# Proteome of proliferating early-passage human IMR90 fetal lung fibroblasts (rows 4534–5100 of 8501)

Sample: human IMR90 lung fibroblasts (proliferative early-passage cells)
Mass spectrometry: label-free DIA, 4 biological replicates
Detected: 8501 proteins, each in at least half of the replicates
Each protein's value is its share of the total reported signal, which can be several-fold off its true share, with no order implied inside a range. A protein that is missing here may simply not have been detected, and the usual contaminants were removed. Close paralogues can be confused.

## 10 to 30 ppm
AAR2 [Q9Y312]; ABRAXAS2 [Q15018]; ACSF2 [Q96CM8]; ACSF3 [Q4G176]; ADA [A0A8Q3WKZ6]; AGO1 [Q9UL18]; AGPAT5 [Q9NUQ2]; AKAP8L [Q9ULX6]; ALG9 [Q9H6U8]; ALKBH5 [Q6P6C2]; AMIGO2 [Q86SJ2]; ANAPC2 [Q9UJX6]; ANAPC5 [Q9UJX4]; ANKRD44 [Q8N8A2]; ANKZF1 [Q9H8Y5].
ARHGDIB [P52566]; ARMC10 [Q8N2F6]; ATAD2 [Q6PL18]; ATG101 [Q9BSB4]; ATPAF1 [Q5TC12]; ATR [Q13535]; AUH [Q13825]; B3GALT6 [Q96L58]; BAZ1A [Q9NRL2]; BCAM [P50895]; BCAR3 [O75815]; BCL9L [Q86UU0]; BDKRB1 [P46663]; BIRC6 [A0A8V8TQB4]; BLOC1S3 [Q6QNY0].
BMPR2 [Q13873]; BTAF1 [O14981]; C11orf54 [Q9H0W9]; C19orf53 [Q9UNZ5]; C1GALT1 [Q9NS00]; C1orf198 [Q9H425]; C5orf22 [Q49AR2]; CALCOCO1 [Q9P1Z2]; CARMIL1 [Q5VZK9]; CCDC137 [Q6PK04]; CDK5RAP2 [Q96SN8]; CEP131 [Q9UPN4]; CEP170B [Q9Y4F5]; CEP41 [Q9BYV8]; CETN2 [P41208].
CHIC2 [Q9UKJ5]; CHPF [Q8IZ52]; CKS1B [P61024]; CLCN3 [P51790]; CMSS1 [Q9BQ75]; CNOT11 [Q9UKZ1]; COG4 [Q9H9E3]; COL18A1 [P39060]; COMMD1 [Q8N668]; COX14 [Q96I36]; COX16 [Q9P0S2]; CPEB2 [Q7Z5Q1]; CPNE2 [Q96FN4]; CREBBP [Q92793]; CRYBG3 [Q68DQ2].
CRYZL1 [O95825]; CSNK1D [P48730]; CTCF [P49711]; CTDP1 [Q9Y5B0]; CXorf38 [Q8TB03]; CYP20A1 [Q6UW02]; CYTH3 [O43739]; DAXX [Q9UER7]; DCAF1 [Q9Y4B6]; DCAF16 [Q9NXF7]; DCP1A [Q9NPI6]; DDI2 [Q5TDH0]; DESI1 [Q6ICB0]; DHRS7B [Q6IAN0]; DHX8 [Q14562].
DIPK2A [Q8NDZ4]; DIS3L2 [Q8IYB7]; DKK3 [Q9UBP4]; DNAJB12 [Q9NXW2]; DOP1B [Q9Y3R5]; DPCD [Q9BVM2]; DPH1 [Q9BZG8]; DPY19L3 [Q6ZPD9]; DVL3 [Q92997]; DYRK1A [Q13627]; EED [O75530]; EFEMP2 [O95967]; EFR3A [Q14156]; EHMT1 [Q9H9B1]; EIF1AD [Q8N9N8].
ELOA [Q14241]; EML1 [O00423]; EPC1 [Q9H2F5]; EPHB4 [P54760]; EPN2 [O95208]; ERCC4 [Q92889]; ERCC5 [P28715]; ESF1 [Q9H501]; EXT1 [Q16394]; EXT2 [Q93063]; F3 [P13726]; FABP3 [P05413]; FADS1 [O60427]; FAM120B [Q96EK7]; FAM177A1 [Q8N128].
FAM83G [A6ND36]; FASTKD5 [Q7L8L6]; FBXO9 [Q9UK97]; FECH [P22830]; FLAD1 [Q8NFF5]; FNTB [P49356]; FST [P19883]; FZD1 [Q9UP38]; GALNT4 [Q8N4A0]; GDAP2 [Q9NXN4]; GNAI1 [P63096]; GNB1L [Q9BYB4]; GOSR1 [O95249]; GPAT4 [Q86UL3]; GPD1L [Q8N335].
GPR89A/GPR89B [B7ZAQ6]; GPX4 [K7ERP4]; GRAMD1A [Q96CP6]; GTF3C4 [Q9UKN8]; GTPBP10 [A4D1E9]; HDAC3 [O15379]; HEATR5A [Q86XA9]; HIF1AN [Q9NWT6]; HOOK2 [Q96ED9]; HOXB6 [P17509]; HPCAL1 [P37235]; IGFBP5 [P24593]; INTS1 [Q8N201]; INTS13 [Q9NVM9]; INTS5 [Q6P9B9].
ISYNA1 [Q9NPH2]; ITGA4 [P13612]; ITSN1 [Q15811]; KDM1B [Q8NB78]; KDM5B [Q9UGL1]; KIF13A [Q9H1H9]; KIF1C [O43896]; KIF20A [O95235]; KNOP1 [Q1ED39]; KRI1 [Q8N9T8]; LAMTOR5 [O43504]; LANCL2 [Q9NS86]; LIMK1 [P53667]; LOC100653049 [A0A140TA62]; LPIN1 [Q14693].
LRRC41 [Q15345]; LRWD1 [Q9UFC0]; LYRM7 [Q5U5X0]; MADD [Q8WXG6]; MAFF [Q9ULX9]; MAGI1 [Q96QZ7]; MANBA [O00462]; MAP3K7 [O43318]; MARK3 [P27448]; MECR [Q9BV79]; MED15 [Q96RN5]; METTL16 [Q86W50]; METTL5 [Q9NRN9]; MFSD12 [Q6NUT3]; MGST2 [Q99735].
MICALL1 [Q8N3F8]; MIEF1 [Q9NQG6]; MIEN1 [Q9BRT3]; MRPL34 [Q9BQ48]; MTIF3 [Q9H2K0]; MTMR12 [Q9C0I1]; MTMR14 [Q8NCE2]; MVK [Q03426]; NAA20 [P61599]; NADK2 [Q4G0N4]; NAV1 [A0A8I5KSE4]; NDRG1 [Q92597]; NDST1 [P52848]; NDUFAF2 [Q8N183]; NDUFB1 [O75438].
NFYA [P23511]; NGLY1 [Q96IV0]; NIT1 [Q86X76]; NMNAT1 [Q9HAN9]; NOMO3 [P69849]; NSMAF [Q92636]; NUDT16 [Q96DE0]; NUMBL [Q9Y6R0]; NVL [O15381]; ODF2 [Q5BJF6]; OSGEP [Q9NPF4]; OVCA2 [Q8WZ82]; PAM [P19021]; PARG [Q86W56]; PCBD1 [P61457].
PCDHGB4 [Q9UN71]; PCM1 [A0A5H1ZRS1]; PDE6D [O43924]; PDK1 [Q15118]; PEDS1 [A5PLL7]; PEX19 [P40855]; PHF2 [O75151]; PHLDA3 [Q9Y5J5]; PIK3C2A [O00443]; PIK3R2 [O00459]; PIP4P1 [Q86T03]; POLR1B [Q9H9Y6]; POTEKP [Q9BYX7]; PPFIA1 [Q13136]; PPP1R12C [Q9BZL4].
PPP4R2 [Q9NY27]; PRKAB2 [O43741]; PRORP [O15091]; PRRX1 [P54821]; PTPRM [P28827]; PTPRS [Q13332]; PTRHD1 [Q6GMV3]; QRSL1 [Q9H0R6]; RAB28 [P51157]; RALGPS2 [Q86X27]; RARS2 [Q5T160]; RCC1L [Q96I51]; REPIN1 [Q9BWE0]; REXO4 [Q9GZR2]; RFLNB [Q8N5W9].
RHOBTB3 [O94955]; RILPL1 [Q5EBL4]; RIOX1 [Q9H6W3]; RPF1 [Q9H9Y2]; RPRD1A [Q96P16]; RPS6KA4 [O75676]; RSF1 [Q96T23]; RTN2 [O75298]; RWDD4 [Q6NW29]; RXRB [P28702]; SAC3D1 [A6NKF1]; SAMD4A [Q9UPU9]; SAMD4B [Q5PRF9]; SAP130 [Q9H0E3]; SARS2 [Q9NP81].
SCN9A [Q15858]; SECISBP2L [Q93073]; SHPK [Q9UHJ6]; SLC11A2 [P49281]; SLC22A17 [Q8WUG5]; SLC25A17 [O43808]; SLC35C1 [Q96A29]; SLC39A10 [Q9ULF5]; SLC43A3 [Q8NBI5]; SLC49A4 [Q96SL1]; SLC67A1 [Q96BI1]; SLC9A6 [Q92581]; SMARCA2 [P51531]; SMARCD1 [Q96GM5]; SNX29 [Q8TEQ0].
SNX33 [Q8WV41]; SOX9 [P48436]; SPG11 [Q96JI7]; SRFBP1 [Q8NEF9]; SRR [Q9GZT4]; SSH1 [Q8WYL5]; STC2 [O76061]; STEAP1 [Q9UHE8]; SYDE1 [Q6ZW31]; SYNM [O15061]; TBC1D10A [Q9BXI6]; TBC1D17 [Q9HA65]; TBC1D4 [O60343]; TBX2 [Q13207]; TDP1 [Q9NUW8].
TGFBR2 [P37173]; THNSL1 [Q8IYQ7]; TJAP1 [Q5JTD0]; TMEM167B [Q9NRX6]; TMEM208 [Q9BTX3]; TMEM209 [Q96SK2]; TMEM237 [Q96Q45]; TMEM263 [Q8WUH6]; TMEM41A [Q96HV5]; TNFAIP8 [O95379]; TOE1 [Q96GM8]; TPST1 [O60507]; TRAF2 [Q12933]; TRAPPC12 [Q8WVT3]; TRIM26 [Q12899].
TRMT1L [Q7Z2T5]; TRMT61A [Q96FX7]; TRPM4 [Q8TD43]; TRUB1 [Q8WWH5]; TSC2 [P49815]; TSPYL5 [Q86VY4]; TSR3 [Q9UJK0]; TTC13 [Q8NBP0]; TUBGCP4 [Q9UGJ1]; TUBGCP6 [Q96RT7]; TXNDC15 [Q96J42]; UEVLD [Q8IX04]; UFSP2 [Q9NUQ7]; URB2 [Q14146]; URGCP [Q8TCY9].
URM1 [Q9BTM9]; USP13 [Q92995]; USP19 [O94966]; USP22 [Q9UPT9]; USP46 [P62068]; VPS13A [Q96RL7]; VPS36 [Q86VN1]; VPS50 [Q96JG6]; WBP4 [O75554]; WDR13 [Q9H1Z4]; WDR45B [Q5MNZ6]; WDR47 [O94967]; WDR70 [Q9NW82]; XPNPEP3 [Q9NQH7]; XYLT1 [Q86Y38].
YPEL5 [P62699]; YTHDF1 [Q9BYJ9]; ZBTB8OS [Q8IWT0]; ZC3HAV1L [Q96H79]; ZDHHC17 [Q8IUH5]; ZFC3H1 [O60293]; ZMYM2 [Q9UBW7]; ZNF106 [Q9H2Y7]; ZNF512 [Q96ME7]; ZWILCH [Q9H900]; ZZEF1 [O43149].

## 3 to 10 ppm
A0A1W2PRB8 (Cofactor required for Sp1 transcriptional activation subunit 6); ABHD17B [Q5VST6]; ABI2 [Q9NYB9]; ABT1 [Q9ULW3]; ACOX3 [O15254]; ACYP1 [P07311]; ADAM19 [Q9H013]; AGPAT3 [Q9NRZ7]; AKAP9 [Q99996].
AP4M1 [O00189]; APOO [Q9BUR5]; ARAF [P10398]; ARHGAP21 [A0A805TBS0]; ARK2N [Q96B23]; ARMH3 [Q5T2E6]; ARSA [P15289]; ATG9A [Q7Z3C6]; ATXN3 [P54252].
BLM [P54132]; BRK1 [Q8WUW1]; C17orf75 [Q9HAS0]; C1orf174 [Q8IYL3]; CAMSAP1 [Q5T5Y3]; CBLB [Q13191]; CCDC134 [Q9H6E4]; CCDC97 [Q96F63]; CCNY [Q8ND76].
CDKAL1 [Q5VV42]; CEP55 [Q53EZ4]; CERCAM [Q5T4B2]; CHAF1A [Q13111]; CHD1 [O14646]; CHST3 [Q7LGC8]; CIAO2B [H3BNV7]; CLK3 [P49761]; CNEP1R1 [Q8N9A8].
COL16A1 [Q07092]; COPZ2 [Q9P299]; CPA4 [Q9UI42]; CPNE7 [Q9UBL6]; CPSF4 [O95639]; DDA1 [Q9BW61]; DDX31 [Q9H8H2]; DHX32 [Q7L7V1]; DNAJC21 [Q5F1R6].
DOCK1 [A0A096LNH6]; DUSP14 [O95147]; EEFSEC [P57772]; EFS [O43281]; EHMT2 [Q96KQ7]; ENDOD1 [O94919]; EVI5 [A0A804HIC4]; F13A1 [P00488]; FADD [Q13158].
FADS3 [Q9Y5Q0]; FAM210B [Q96KR6]; FBXO21 [O94952]; FBXO30 [Q8TB52]; FKRP [Q9H9S5]; FOSL2 [P15408]; FOXRED1 [Q96CU9]; GALNT3 [Q14435]; GFM2 [Q969S9].
GMPR [P36959]; GOLM1 [Q8NBJ4]; GORAB [Q5T7V8]; GPALPP1 [Q8IXQ4]; GPC6 [Q9Y625]; GTF2A1 [P52655]; GTF2H1 [P32780]; HAUS4 [Q9H6D7]; HCFC2 [Q9Y5Z7].
HLTF [Q14527]; HTRA1 [Q92743]; HYI [Q5T013]; INO80 [Q9ULG1]; INPP5F [Q9Y2H2]; INTS14 [Q96SY0]; INTS4 [Q96HW7]; IRS1 [P35568]; ISCA2 [Q86U28].
ITPRIPL2 [Q3MIP1]; KCNK2 [O95069]; KIAA0930 [Q6ICG6]; KIF16B [Q96L93]; KIF3A [Q9Y496]; KLHL11 [Q9NVR0]; LSAMP [Q13449]; LTBR [P36941]; LYSMD2 [Q8IV50].
MAGI2 [Q86UL8]; MANBAL [Q9NQG1]; MASTL [Q96GX5]; MAZ [P56270]; MCCC2 [Q9HCC0]; MCOLN1 [Q9GZU1]; MECP2 [P51608]; METTL2B [Q6P1Q9]; MGARP [Q8TDB4].
MGMT [P16455]; MGRN1 [O60291]; MIA2 [Q96PC5]; MICALL2 [Q8IY33]; MINDY2 [Q8NBR6]; MKNK1 [Q9BUB5]; MLLT1 [Q03111]; MLLT11 [Q13015]; MOB2 [Q70IA6].
MORC2 [Q9Y6X9]; MRPL10 [Q7Z7H8]; MRPL35 [Q9NZE8]; MSH3 [P20585]; MSI2 [Q96DH6]; MTA3 [Q9BTC8]; MTMR10 [Q9NXD2]; MYO9A [B2RTY4]; NADSYN1 [Q6IA69].
NAF1 [Q96HR8]; NAGLU [P54802]; NAGPA [Q9UK23]; NCKIPSD [Q9NZQ3]; NCOR1 [O75376]; NEDD4L [Q96PU5]; NEMP1 [O14524]; NMT2 [O60551]; NOTCH1 [P46531].
NRF1 [Q16656]; NSMCE3 [Q96MG7]; NUB1 [Q9Y5A7]; NUDT15 [Q9NV35]; OAS3 [Q9Y6K5]; OGFOD3 [Q6PK18]; ORC5 [O43913]; OSMR [Q99650]; OTUD4 [Q01804].
PALS2 [Q9NZW5]; PARD3 [Q8TEW0]; PAXBP1 [Q9Y5B6]; PDCD1LG2 [Q9BQ51]; PGAP6 [Q9HCN3]; PGGT1B [P53609]; PHC2 [Q8IXK0]; PIK3CA [P42336]; PLCB4 [A0A7P0MRI8].
PLXNA3 [P51805]; PNPLA8 [Q9NP80]; POLD3 [Q15054]; POLR2F [P61218]; POLR3A [O14802]; PPCS [Q9HAB8]; PPP1R2 [P41236]; PPP2R2D [Q66LE6]; PPP3R1 [P63098].
PQBP1 [O60828]; PRDM8 [Q9NQV8]; PRXL2C [Q7RTV5]; PSMG3 [Q9BT73]; PSTPIP2 [Q9H939]; PTAR1 [Q7Z6K3]; PTGER2 [P43116]; PXDC1 [Q5TGL8]; RAB31 [Q13636].
RAP2A [P10114]; RASSF8 [Q8NHQ8]; RBCK1 [Q9BYM8]; RBL1 [P28749]; RBM19 [Q9Y4C8]; RBM7 [Q9Y580]; RECK [O95980]; REEP3 [Q6NUK4]; RING1 [Q06587].
RIOK2 [Q9BVS4]; RLIG1 [Q8N999]; RNASEH2B [Q5TBB1]; RRM2B [Q7LG56]; RRN3 [Q9NYV6]; S1PR1 [P21453]; SCAF1 [Q9H7N4]; SELENON [Q9NZV5]; SEMA3A [Q14563].
SEPTIN6 [Q14141]; SFRP1 [Q8N474]; SFT2D3 [Q587I9]; SH3BP1 [Q9Y3L3]; SH3BP5L [Q7L8J4]; SHKBP1 [Q8TBC3]; SLC19A1 [P41440]; SLC35A4 [L0R6Q1]; SLFN11 [Q7Z7L1].
SMG9 [Q9H0W8]; SNX7 [Q9UNH6]; SPEN [Q96T58]; SPHK1 [Q9NYA1]; SPON2 [Q9BUD6]; SPPL2B [Q8TCT7]; SPRY4 [Q9C004]; SSH3 [Q8TE77]; ST7 [E7EPD9].
STEEP1 [Q9H5V9]; STX2 [P32856]; STX3 [Q13277]; SYNJ1 [A0A0D9SGJ6]; SYNPO [Q8N3V7]; TADA1 [Q96BN2]; TANC2 [A0A8I5KXR5]; TARS2 [Q9BW92]; TBC1D2B [Q9UPU7].
TBCK [Q8TEA7]; TCEAL3 [Q969E4]; TCF12 [Q99081]; TCP11L1 [Q9NUJ3]; TEFM [Q96QE5]; TENT4B [Q8NDF8]; TIMP2 [P16035]; TLE5 [Q08117]; TMEM127 [O75204].
TMEM35A [Q53FP2]; TMEM63A [O94886]; TRIM11 [Q96F44]; TUT4 [Q5TAX3]; UNC119B [A6NIH7]; UXT [Q9UBK9]; VAMP5 [O95183]; VANGL1 [Q8TAA9]; VMA12 [Q8N511].
VPS37A [Q8NEZ2]; WDR33 [Q9C0J8]; WDR73 [Q6P4I2]; WDTC1 [Q8N5D0]; WTAP [Q15007]; XPR1 [Q9UBH6]; YRDC [Q86U90]; ZDHHC18 [Q9NUE0]; ZDHHC5 [Q9C0B5].
ZFAND1 [Q8TCF1]; ZMYM3 [Q14202]; ZMYND8 [Q9ULU4]; ZNF143 [P52747]; ZNF330 [Q9Y3S2]; ZNF689 [Q96CS4]; ZNF787 [Q6DD87].